Sus scrofa NOP14 (NOP14 nucleolar protein)

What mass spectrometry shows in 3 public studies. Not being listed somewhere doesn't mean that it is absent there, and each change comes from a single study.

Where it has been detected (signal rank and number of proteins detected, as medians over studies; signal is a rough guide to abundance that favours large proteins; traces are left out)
  pancreatic ductal organoids: no. 2300 of 8300 (1 study)
  pancreas: no. 3800 of 6900 (1 study)
  anterior pituitary cells: no. 4000 of 6400 (1 study)